PP_4313 (Peptidyl-prolyl cis-trans isomerase), Pseudomonas putida [Q88EY7]

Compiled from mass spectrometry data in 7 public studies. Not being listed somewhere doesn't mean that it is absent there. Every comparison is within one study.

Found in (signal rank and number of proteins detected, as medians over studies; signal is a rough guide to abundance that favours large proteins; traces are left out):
- cultured cells  #1300 of 2300 (6 studies, 1100 to 1800)

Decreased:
- acetate vs glucose as carbon source — Pseudomonas putida KT2440 wild-type strain cultures — quantified only in WT glucose (n=3)
- CRISPRi PP_0751+PP_4191 vs control strain — Pseudomonas putida KT2440 CRISPRi strains engineered for isoprenol production — quantified only in control (n=3)